Liver metabolite changes in mice 24 hours after a single 1% carbon tetrachloride injection

Mice were given olive oil injections three times a week, then a single intraperitoneal dose of 1% carbon tetrachloride (CCl4) in place of the twelfth injection. Controls received olive oil throughout. CCl4 is converted by cytochrome P450 2E1 into a radical that kills hepatocytes around the central veins, producing acute liver injury within a day. Livers were collected 24 h after the dose and measured by targeted negative-mode LC-MS/MS.

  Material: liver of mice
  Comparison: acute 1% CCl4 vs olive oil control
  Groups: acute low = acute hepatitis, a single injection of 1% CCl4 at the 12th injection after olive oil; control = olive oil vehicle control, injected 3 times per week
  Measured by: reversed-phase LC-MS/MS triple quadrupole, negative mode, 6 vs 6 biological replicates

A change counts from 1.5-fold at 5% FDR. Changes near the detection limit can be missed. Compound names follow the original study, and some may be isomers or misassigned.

Of 27 compounds compared, 6 were higher and none lower in “acute low” than in “control”.

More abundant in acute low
  Citraconic acid — 4.7x, 5/6 agree, q=0.01
  Glutaric acid — 2.8x, 6/6 agree, q=0.004
  Malic acid — 2.2x, 6/6 agree, q=0.004
  Allantoin — 2x, 5/6 agree, q=0.02
  Isocitric acid — 2x, 6/6 agree, q=0.02
  Citric acid — 1.8x, 5/6 agree, q=0.04

Every significant change is an increase. Glutaric acid rises nearly threefold, and the TCA-cycle intermediates citrate, isocitrate and malate each rise about twofold. Allantoin, a purine breakdown product in mice, also doubles.